## SAOUHSC_00536 – Branched-chain-amino-acid aminotransferase in Staphylococcus aureus

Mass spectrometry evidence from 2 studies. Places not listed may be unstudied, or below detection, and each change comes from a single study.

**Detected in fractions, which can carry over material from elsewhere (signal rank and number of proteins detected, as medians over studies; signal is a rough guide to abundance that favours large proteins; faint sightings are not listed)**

cultured cells, culture medium; #150 of 590 (1 study)
cultured cells, cell surface; #220 of 750 (1 study)

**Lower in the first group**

ciprofloxacin-resistant vs ciprofloxacin-sensitive strain, both in TSB medium [ciprofloxacin-resistant Staphylococcus aureus (strain NCTC 8325 background) vs ciprofloxacin-sensitive Staphylococcus aureus (strain NCTC 8325 background)]: 1.8× (n=3)